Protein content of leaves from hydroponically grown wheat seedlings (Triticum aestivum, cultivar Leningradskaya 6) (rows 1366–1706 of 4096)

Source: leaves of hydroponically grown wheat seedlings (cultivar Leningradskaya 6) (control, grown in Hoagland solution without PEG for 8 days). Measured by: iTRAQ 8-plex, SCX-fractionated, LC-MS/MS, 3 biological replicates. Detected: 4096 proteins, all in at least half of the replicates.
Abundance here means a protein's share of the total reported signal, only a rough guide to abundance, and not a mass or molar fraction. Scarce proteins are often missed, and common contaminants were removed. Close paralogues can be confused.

Glucose-6-phosphate 1-dehydrogenase (LOC123137379): 0.012%; RRM domain-containing protein (LOC123136884): 0.012%; Uncharacterized protein (LOC123104157): 0.012%; PDZ domain-containing protein (A0A3B6C4Z5): 0.012%; Phosphoribosyltransferase domain-containing protein (LOC123145281): 0.012%; Peroxidase (LOC123157228): 0.012%; NAD(P)H dehydrogenase subunit H (nad7): 0.012%; Heat shock factor binding protein (A0A3B6SC09): 0.012%; Sec-independent protein translocase protein TATB chloroplastic (LOC123170365): 0.012%; Glutathione reductase (LOC123093248): 0.012%; Prefoldin subunit 5 (LOC123046712): 0.012%; glutamate--tRNA ligase (TRAES_3BF184200020CFD_c1): 0.012%; Eukaryotic translation initiation factor 3 subunit H (A0A3B6C6A6): 0.012%; Metallo-beta-lactamase domain-containing protein (LOC123122196): 0.012%; Plasma membrane intrinsic protein (AQP3): 0.012%; Cysteine proteinase inhibitor (A0A3B6EP65): 0.012%; 60S ribosomal protein L22 (LOC123043723): 0.012%; Amine oxidase domain-containing protein (LOC123187872): 0.012%; RuBisCO large subunit-binding protein subunit beta chloroplastic (A0A3B6I2A6): 0.012%; TPL: 0.012%; Fiber protein Fb15 (LOC123136607): 0.012%; EF-hand domain-containing protein (LOC123134001): 0.012%; Uncharacterized protein (A0A3B5ZNF1): 0.012%; CHCH domain-containing protein (LOC123103112): 0.012%; aspartate carbamoyltransferase (LOC123120027): 0.012%; 50S ribosomal protein L4 chloroplastic (LOC123097964): 0.012%; tryptophan--tRNA ligase (LOC123079054): 0.012%; Uncharacterized protein (LOC123044249): 0.012%; cysteine desulfurase (LOC123091543): 0.012%; FAD/NAD(P)-binding domain-containing protein (LOC123148304): 0.012%.
Aconitate hydratase (LOC123069649): 0.012%; NAD(P)H-quinone oxidoreductase subunit L chloroplastic (LOC123121673): 0.012%; Uncharacterized protein (LOC123064559): 0.012%; Carboxypeptidase (LOC543105): 0.012%; Protein LURP-one-related 15 (LOC123135724): 0.012%; Beta-1 3-glucanase (LOC123063423): 0.012%; HMG-I/Y protein HMGa (HMGa): 0.012%; Glutathione S-transferase (LOC123049460): 0.012%; Gamma-glutamylcyclotransferase (LOC123189350): 0.012%; Ribosomal protein L18e/L15P domain-containing protein (LOC123187969): 0.012%; 40S ribosomal protein S17 (LOC123046228): 0.012%; Malate dehydrogenase (LOC123078683): 0.012%; Calcium-dependent protein kinase (LOC543461): 0.012%; Uncharacterized protein (LOC123054335): 0.012%; glutathione transferase (LOC123077646): 0.012%; Acetyltransferase component of pyruvate dehydrogenase complex (LOC123149330): 0.011%; Uroporphyrinogen decarboxylase (LOC123085806): 0.011%; L-dopachrome isomerase (A0A3B6TVS2): 0.011%; Rhodanese domain-containing protein (LOC123063127): 0.011%; TPM domain-containing protein (LOC123055054): 0.011%; Translocon-associated protein subunit beta (LOC123077209): 0.011%; Ubiquitin carboxyl-terminal hydrolase (LOC123139950): 0.011%; L-ascorbate peroxidase (LOC123140069): 0.011%; Cytochrome b5 heme-binding domain-containing protein (LOC123181343): 0.011%; thioredoxin-dependent peroxiredoxin (LOC123045423): 0.011%; 50S ribosomal protein L5 chloroplastic (LOC123098990): 0.011%; Genome assembly chromosome: II (wali7): 0.011%; ABA/WDS induced protein (ASR): 0.011%; 20 kDa chaperonin chloroplastic (LOC123121549): 0.011%; Glutamine synthetase (A0A3B6CEH1): 0.011%.
Uncharacterized protein (LOC123110695): 0.011%; Cytochrome b5 heme-binding domain-containing protein (LOC123080965): 0.011%; Truncated hemoglobin Hb2a (B5TQZ2): 0.011%; Uncharacterized protein (LOC123069349): 0.011%; Ferritin (LOC100270662): 0.011%; GST N-terminal domain-containing protein (LOC123085512): 0.011%; nicotinate-nucleotide diphosphorylase (carboxylating) (LOC123116830): 0.011%; Glycosyltransferase (LOC123104663): 0.011%; peptidylprolyl isomerase (LOC123122030): 0.011%; Salt stress root protein RS1 (A0A3B6FNR1): 0.011%; Dienelactone hydrolase domain-containing protein (LOC123131988): 0.011%; Catalase (LOC123135609): 0.011%; Pathogen-related protein (LOC123178542): 0.011%; Uncharacterized protein (LOC123078382): 0.011%; Triose-phosphate isomerase (LOC542987): 0.011%; Amine oxidase domain-containing protein (LOC123119506): 0.011%; NADP-dependent oxidoreductase domain-containing protein (LOC123079749): 0.011%; NADH dehydrogenase [ubiquinone] 1 beta subcomplex subunit 7 (LOC123093584): 0.011%; Ribosomal protein L19 (LOC123187503): 0.011%; Enoyl reductase (ER) domain-containing protein (LOC123147625): 0.011%; Vacuolar proton pump subunit B (LOC123148034): 0.011%; AB hydrolase-1 domain-containing protein (LOC123150460): 0.011%; Uncharacterized protein (LOC123042845): 0.011%; cinnamyl-alcohol dehydrogenase (LOC123139303): 0.011%; Phospholipase A1 (A0A3B5Z3D3): 0.011%; Alpha/beta hydrolase fold-3 domain-containing protein (LOC123151692): 0.011%; PI-PLC Y-box domain-containing protein (LOC123137441): 0.011%; AAA+ ATPase domain-containing protein (LOC123167895): 0.011%; Aminopeptidase (LOC123144386): 0.011%; Actin (LOC543120): 0.011%.
Asparagine synthetase [glutamine-hydrolyzing] (LOC123103220): 0.011%; L-ascorbate oxidase homolog (LOC123159929): 0.011%; Serpin domain-containing protein (LOC123096139): 0.011%; UDP-glucose 6-dehydrogenase (LOC123096447): 0.011%; Photosystem II 10 kDa polypeptide chloroplastic (LOC123128885): 0.011%; N-acetyltransferase domain-containing protein (LOC123047227): 0.011%; MHD domain-containing protein (LOC123187920): 0.011%; Carboxypeptidase (LOC123187679): 0.011%; Outer envelope pore protein 24 chloroplastic (LOC123123941): 0.011%; SCP domain-containing protein (LOC123096013): 0.011%; Carboxypeptidase (A0A3B6RFN6): 0.011%; Uncharacterized protein (LOC123137465): 0.011%; Outer envelope pore protein 16 chloroplastic (LOC123187066): 0.011%; GATA-type transcription activator N-terminal domain-containing protein (LOC123062449): 0.011%; NADH-cytochrome b5 reductase (TRAES_3BF066100010CFD_c1): 0.011%; Protein transport protein Sec24-like (LOC123186949): 0.011%; NADH dehydrogenase [ubiquinone] 1 alpha subcomplex subunit 6 (LOC123044029): 0.011%; Signal peptidase complex subunit 3 (LOC123104772): 0.011%; Uncharacterized protein (LOC123072066): 0.011%; DUF3148 domain-containing protein (LOC123165980): 0.011%; Small nuclear ribonucleoprotein-associated protein (LOC123045027): 0.011%; Uncharacterized protein (A0A3B5Z0A0): 0.011%; ATP-dependent Clp protease proteolytic subunit (LOC123167378): 0.011%; Uncharacterized protein (LOC543144): 0.011%; Clp R domain-containing protein (A0A3B6JKC6): 0.011%; Stress up-regulated Nod 19 protein (LOC123165292): 0.011%; GBF-interacting protein 1 N-terminal domain-containing protein (LOC123183259): 0.011%; PspA/IM30 family protein (LOC123062956): 0.011%; Ribonucleoside-diphosphate reductase (LOC123156757): 0.011%; phosphoribosylaminoimidazolesuccinocarboxamide synthase (LOC123112264): 0.011%.
Splicing factor 3A subunit 1 (A0A3B6FXX4): 0.011%; Thylakoid lumenal 17.4 kDa protein chloroplastic (LOC123123318): 0.011%; SKP1-like protein (A0A3B6PE10): 0.011%; VOC domain-containing protein (LOC123090584): 0.011%; GTP-binding protein SAR1A (LOC123078042): 0.011%; ribose-5-phosphate isomerase (LOC123188559): 0.011%; E2 ubiquitin-conjugating enzyme (TRAES_3BF142600040CFD_c1): 0.011%; UspA domain-containing protein (LOC123170434): 0.011%; Arogenate dehydratase (LOC123049358): 0.011%; Glutathione transferase (LOC123051368): 0.011%; peptidylprolyl isomerase (LOC123187161): 0.011%; Uncharacterized protein (LOC123187058): 0.011%; Cyclic nucleotide-binding domain-containing protein (LOC123190099): 0.011%; Ferredoxin--nitrite reductase chloroplastic (LOC123138457): 0.011%; Gamma-soluble NSF attachment protein (LOC123190445): 0.011%; MBD domain-containing protein (LOC123104890): 0.011%; RRM domain-containing protein (LOC123141513): 0.011%; ubiquitinyl hydrolase 1 (A0A3B6AYN8): 0.011%; EF-hand domain-containing protein (LOC123155717): 0.011%; Coatomer subunit gamma (LOC123121694): 0.011%; Obg-like ATPase 1 (LOC123123049): 0.011%; O-methyltransferase ZRP4 (LOC123096103): 0.011%; Peptidase A1 domain-containing protein (LOC123076910): 0.011%; Uncharacterized protein (LOC123121761): 0.011%; Uncharacterized protein (LOC123164533): 0.011%; Proteasome subunit alpha type (LOC123172059): 0.011%; Thioredoxin domain-containing protein (LOC123055856): 0.01%; Peptidase M24 domain-containing protein (LOC123181724): 0.01%; Isovaleryl-CoA dehydrogenase (LOC123189255): 0.01%; Uncharacterized protein (LOC123167633): 0.01%.
phosphopyruvate hydratase (LOC123165975): 0.01%; ENTH domain-containing protein (LOC123085449): 0.01%; OB domain-containing protein (TRAES_3BF046100030CFD_c1): 0.01%; Mitochondrial-processing peptidase subunit alpha (LOC123060373): 0.01%; NAD-dependent epimerase/dehydratase domain-containing protein (LOC123112716): 0.01%; Aldehyde dehydrogenase domain-containing protein (LOC123189460): 0.01%; Co-chaperone protein p23 (LOC123156533): 0.01%; Methyltransferase type 11 domain-containing protein (LOC123098146): 0.01%; Salt-induced YSK2 dehydrin 3 (DHN3): 0.01%; PABS domain-containing protein (LOC123098821): 0.01%; Peptidyl-prolyl cis-trans isomerase (LOC542967): 0.01%; CS domain-containing protein (LOC123181491): 0.01%; Eukaryotic translation initiation factor 5B (A0A3B6A2K0): 0.01%; Leucine-rich repeat-containing N-terminal plant-type domain-containing protein (LOC100038340): 0.01%; assimilatory sulfite reductase (ferredoxin) (LOC123139035): 0.01%; PsbP C-terminal domain-containing protein (LOC123092559): 0.01%; 60S ribosomal protein L6 (LOC123144665): 0.01%; ABC1 atypical kinase-like domain-containing protein (LOC123144619): 0.01%; Ferritin (LOC123096691): 0.01%; Lipoxygenase (LOC123136741): 0.01%; Trafficking protein particle complex subunit 6B (LOC123103347): 0.01%; DUF2470 domain-containing protein (LOC123164487): 0.01%; Ureidoglycolate hydrolase (LOC123062496): 0.01%; Low temperature-responsive RNA-binding protein (LTR): 0.01%; galactinol--sucrose galactosyltransferase (LOC123045772): 0.01%; Peroxidase (A0A3B5YTC1): 0.01%; Cysteine synthase (LOC123110159): 0.01%; Mitochondrial glycoprotein (LOC123167560): 0.01%; CRAL-TRIO domain-containing protein (LOC123182114): 0.01%; AB hydrolase-1 domain-containing protein (LOC123054954): 0.01%.
Lycopene beta-cyclase (LCY): 0.01%; Uncharacterized protein (LOC123092252): 0.01%; VDE lipocalin domain-containing protein (LOC123189027): 0.01%; CobW C-terminal domain-containing protein (LOC123145968): 0.01%; STI1/HOP DP domain-containing protein (LOC123114364): 0.01%; Cytochrome b5 heme-binding domain-containing protein (LOC100037598): 0.01%; Uncharacterized protein (LOC123081042): 0.01%; RRM domain-containing protein (LOC123051986): 0.01%; 3-isopropylmalate dehydratase (LOC123131953): 0.01%; 4-hydroxy-4-methyl-2-oxoglutarate aldolase (LOC123167104): 0.01%; Protein CHLOROPLAST ENHANCING STRESS TOLERANCE chloroplastic (TRAES_3BF013000100CFD_c1): 0.01%; Aspartate aminotransferase (LOC123128790): 0.01%; Catalase (CAT3): 0.01%; RRM domain-containing protein (LOC123143365): 0.01%; UspA domain-containing protein (LOC123052446): 0.01%; Translation elongation factor EF1B beta/delta subunit guanine nucleotide exchange domain-containing protein (LOC123187963): 0.01%; RRM domain-containing protein (LOC123156736): 0.01%; UspA domain-containing protein (LOC123122413): 0.01%; Subtilisin-chymotrypsin inhibitor-2A (A0A3B6ECD1): 0.01%; Red chlorophyll catabolite reductase (LOC123164229): 0.01%; H15 domain-containing protein (LOC123105044): 0.0099%; GRAM domain-containing protein (A0A3B6KTB3): 0.0099%; Peptidase C1A papain C-terminal domain-containing protein (LOC123096005): 0.0099%; phosphoenolpyruvate carboxylase (A0A3B6RLI7): 0.0099%; lipoyl(octanoyl) transferase (A0A3B6JKE0): 0.0099%; allene-oxide cyclase (LOC123145716): 0.0099%; Thioesterase domain-containing protein (LOC123060136): 0.0099%; DUF1421 domain-containing protein (TRAES_3BF273200010CFD_c1): 0.0099%; Proteasome subunit beta (LOC123144039): 0.0099%; Ferredoxin--nitrite reductase chloroplastic (LOC123145709): 0.0098%.
Genome assembly chromosome: II (CAMPLR22A2D_LOCUS1512): 0.0098%; MBD domain-containing protein (LOC123122702): 0.0098%; Uncharacterized protein (LOC123077432): 0.0098%; BAG family molecular chaperone regulator 4 (LOC123071294): 0.0098%; Alpha/beta hydrolase fold-3 domain-containing protein (A0A3B6LNF1): 0.0098%; Cysteine proteinase inhibitor (CAMPLR22A2D_LOCUS1134): 0.0098%; Farnesyl pyrophosphate synthase (LOC123061773): 0.0098%; Histone H2A (LOC123182278): 0.0098%; SOUL heme-binding protein (LOC123149664): 0.0098%; Metallo-beta-lactamase domain-containing protein (LOC123043839): 0.0098%; Aspartic proteinase (LOC778398): 0.0098%; DUF3700 domain-containing protein (LOC123104990): 0.0097%; Ubiquitin thioesterase OTU (LOC123097958): 0.0097%; L-galactono-1 4-lactone dehydrogenase (GLDH): 0.0097%; Uncharacterized protein (LOC123167141): 0.0097%; Guanosine nucleotide diphosphate dissociation inhibitor (LOC123056141): 0.0097%; Iron-sulfur cluster assembly protein (LOC123078728): 0.0097%; J domain-containing protein (A0A3B6LII7): 0.0097%; Genome assembly chromosome: II (CAMPLR22A2D_LOCUS3122): 0.0097%; GMP synthase [glutamine-hydrolyzing] (LOC123143226): 0.0096%; Uncharacterized protein (LOC123144786): 0.0096%; Trehalose 6-phosphate phosphatase (TRAES_3BF029100020CFD_c1): 0.0096%; Acyl-coenzyme A oxidase 4 peroxisomal (LOC123180627): 0.0096%; MI domain-containing protein (LOC123169343): 0.0096%; Ubiquinol-cytochrome c reductase complex 6.7 kDa protein (LOC123187477): 0.0096%; Protein DCL chloroplastic (LOC123138456): 0.0096%; DJ-1/PfpI domain-containing protein (LOC123157367): 0.0096%; Transmembrane 9 superfamily member (LOC123098126): 0.0095%; sulfate adenylyltransferase (CAMPLR22A2D_LOCUS279): 0.0095%; chitinase (LOC123062680): 0.0095%.
Glucan endo-1 3-beta-D-glucosidase (LOC123080648): 0.0095%; 40S ribosomal protein S24 (LOC123147979): 0.0095%; RNA helicase (LOC123048125): 0.0094%; Uncharacterized protein (LOC123171055): 0.0094%; Uncharacterized protein (LOC123125885): 0.0094%; K Homology domain-containing protein (LOC123114325): 0.0094%; (bread wheat) hypothetical protein (TRAES_3BF273400020CFD_c1): 0.0094%; N-acetyltransferase domain-containing protein (LOC123137124): 0.0094%; Thioredoxin domain-containing protein (LOC123159253): 0.0094%; Histone H2A/H2B/H3 domain-containing protein (LOC123085290): 0.0094%; N-acyl-aliphatic-L-amino acid amidohydrolase (LOC123170358): 0.0094%; Peptide-methionine (R)-S-oxide reductase (A0A3B6SIV5): 0.0094%; DUF7725 domain-containing protein (LOC123162764): 0.0093%; Protein disulfide-isomerase (PDI2): 0.0093%; PABS domain-containing protein (LOC123105767): 0.0093%; V-type proton ATPase subunit G (LOC123190289): 0.0093%; NADH dehydrogenase [ubiquinone] 1 alpha subcomplex subunit 5 mitochondrial (LOC123092318): 0.0093%; Peptidyl-prolyl cis-trans isomerase (LOC123077845): 0.0093%; Carbohydrate kinase PfkB domain-containing protein (LOC123161147): 0.0093%; Phosphoglycerate kinase (LOC123160475): 0.0093%; PCI domain-containing protein (LOC123093149): 0.0093%; Thioredoxin domain-containing protein (LOC123094469): 0.0093%; Vacuolar ATP synthase subunit E (LOC123078709): 0.0093%; Histone H3 (A0A3B6IS43): 0.0093%; Uncharacterized protein (LOC123121517): 0.0093%; NADP-dependent oxidoreductase domain-containing protein (LOC123096141): 0.0092%; Protein TIC 22, chloroplastic (LOC123160143): 0.0092%; Immunophilin-like (A0A3B6JLR6): 0.0092%; 4-coumarate--CoA ligase (LOC123111042): 0.0092%; serine--tRNA ligase (LOC123093111): 0.0092%.
PABS domain-containing protein (LOC123165347): 0.0092%; Genome assembly chromosome: II (CAMPLR22A2D_LOCUS4144): 0.0092%; Tubulin beta chain (TRAES_3BF136200030CFD_c1): 0.0092%; Lipocalin/cytosolic fatty-acid binding domain-containing protein (LOC123145633): 0.0091%; Thioredoxin domain-containing protein (LOC123189223): 0.0091%; Small nuclear ribonucleoprotein Sm D1 (LOC123144642): 0.0091%; Pyridoxal phosphate homeostasis protein (LOC123191234): 0.0091%; Lysine--tRNA ligase (LOC123127738): 0.0091%; Phosphoglycerate kinase (LOC543496): 0.0091%; GOLD domain-containing protein (LOC123151909): 0.0091%; 60S ribosomal protein L22 (LOC123147889): 0.0091%; NAD(P)-binding domain-containing protein (LOC123151401): 0.0091%; NAD(P)H-quinone oxidoreductase subunit M chloroplastic (LOC123189930): 0.009%; 50S ribosomal protein 6 chloroplastic (LOC123152248): 0.009%; Genome assembly chromosome: II (CAMPLR22A2D_LOCUS633): 0.009%; Chlorophyll a-b binding protein chloroplastic (LOC123163221): 0.009%; Pectinesterase inhibitor domain-containing protein (LOC123186128): 0.009%; Non-specific lipid-transfer protein (A0A3B6IRG5): 0.009%; 60S ribosomal protein L34 (LOC123165465): 0.009%; Beta-glucosidase-like SFR2 chloroplastic (LOC123096826): 0.009%; Calcineurin-like phosphoesterase domain-containing protein (LOC123053227): 0.009%; Aldose 1-epimerase (CAMPLR22A2D_LOCUS1695): 0.009%; Plastid lipid-associated protein/fibrillin conserved domain-containing protein (LOC123181471): 0.009%; Uncharacterized protein (TRAES_3BF021900080CFD_c1): 0.009%; Xyloglucan endotransglucosylase/hydrolase (LOC123148727): 0.009%; AB hydrolase-1 domain-containing protein (LOC123045374): 0.009%; BAHD acyltransferase DCR (LOC123063524): 0.0089%; Delta-aminolevulinic acid dehydratase (LOC123132166): 0.0089%; RanBD1 domain-containing protein (LOC123097772): 0.0089%; Annexin (LOC123121455): 0.0089%.
U6 snRNA-associated Sm-like protein LSm3 (LSM3): 0.0089%; Ketoreductase domain-containing protein (A0A3B6JMU2): 0.0089%; fructose-bisphosphatase (LOC123097948): 0.0089%; Succinate-semialdehyde dehydrogenase (LOC123132549): 0.0088%; PCI domain-containing protein (LOC123053681): 0.0088%; 40S ribosomal protein S18 (LOC123168714): 0.0088%; 4-hydroxy-4-methyl-2-oxoglutarate aldolase (LOC123157072): 0.0088%; Dolichyl-diphosphooligosaccharide--protein glycosyltransferase 48 kDa subunit (A0A3B6SQU7): 0.0088%; Isocitrate dehydrogenase (LOC123078694): 0.0088%; LEA-like protein 2 (wsh2): 0.0088%; Uncharacterized protein (LOC780658): 0.0088%; S-adenosylmethionine synthase (LOC123061198): 0.0088%; Translation initiation factor IF-1, chloroplastic (infA): 0.0087%; Peptidyl-prolyl cis-trans isomerase (LOC123095555): 0.0087%; NADPH-protochlorophyllide oxidoreductase (LOC123055219): 0.0087%; Protein disulfide-isomerase (PDI): 0.0087%; Cytosol aminopeptidase domain-containing protein (A0A3B6PSA8): 0.0087%; Dihydroorotate dehydrogenase domain-containing protein (LOC123138178): 0.0087%; Annexin (LOC123150077): 0.0087%; Uncharacterized protein (A0A3B6TTL7): 0.0087%; Uncharacterized protein (LOC123182873): 0.0087%; Phospholipase/carboxylesterase/thioesterase domain-containing protein (LOC123077606): 0.0086%; Tubulin alpha chain (TUBA-5D): 0.0086%; Uncharacterized protein (A0A3B5YUN2): 0.0086%; Uncharacterized protein (LOC123132309): 0.0086%; Ribosome-binding factor A (A0A3B6R8E6): 0.0086%; Photolyase/cryptochrome alpha/beta domain-containing protein (LOC123104546): 0.0086%; Jacalin-type lectin domain-containing protein (LOC123099307): 0.0086%; tRNA-binding domain-containing protein (TRAES_3BF001300010CFD_c1): 0.0086%; Mitochondrial pyruvate carrier (CAMPLR22A2D_LOCUS3496): 0.0086%.
Uncharacterized protein (LOC123123294): 0.0086%; Proton gradient regulation 5 (PGR5): 0.0086%; Single-stranded DNA binding protein Ssb-like OB fold domain-containing protein (LOC123183920): 0.0086%; Importin N-terminal domain-containing protein (LOC123188976): 0.0086%; RRM domain-containing protein (LOC123102480): 0.0086%; Water stress and hypersensitive response domain-containing protein (LOC123148597): 0.0086%; 40S ribosomal protein S14 (LOC123157862): 0.0085%; Histone deacetylase (LOC123102904): 0.0085%; LysM domain-containing protein (A0A3B6JN16): 0.0085%; Aspartate aminotransferase (A0A3B6ELG3): 0.0085%; Genome assembly chromosome: II (CAMPLR22A2D_LOCUS2763): 0.0085%.